PA14_34850 Putative tRNA synthase, Pseudomonas aeruginosa

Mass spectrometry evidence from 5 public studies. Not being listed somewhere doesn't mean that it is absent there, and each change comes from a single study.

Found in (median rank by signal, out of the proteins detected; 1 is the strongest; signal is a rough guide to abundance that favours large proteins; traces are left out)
• cultured cells; #1600 of 2600 (4 studies, 1200 to 1800)

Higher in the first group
• 10 h vs 1 h of growth — Pseudomonas aeruginosa PA14 liquid cultures — 1.6× (n=4)

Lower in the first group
• 24 h carbon starvation (after nitrogen starvation) vs 48 h nitrogen starvation — Pseudomonas aeruginosa UCBPP-PA14 cells in MOPS minimal medium — 2× (n=4)
• nutrient-replete growth vs 48 h nitrogen starvation — Pseudomonas aeruginosa UCBPP-PA14 cells in MOPS minimal medium — 2.4× (n=4)
• 3 h vs 1 h of growth — Pseudomonas aeruginosa PA14 liquid cultures — 1.5× (n=4)